## Beta-synuclein (SNCB), Macaca fascicularis

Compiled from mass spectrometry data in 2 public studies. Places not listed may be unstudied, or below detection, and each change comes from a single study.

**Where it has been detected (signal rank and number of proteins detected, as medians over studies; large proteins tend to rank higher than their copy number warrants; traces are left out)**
- cerebral cortex | #340 of 5300 (1 study)
- spinal cord | #1100 of 5200 (1 study)

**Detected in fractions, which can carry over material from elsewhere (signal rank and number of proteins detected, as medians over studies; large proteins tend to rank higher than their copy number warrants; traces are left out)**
- cerebral cortex, synaptosomes | #45 of 7900 (1 study)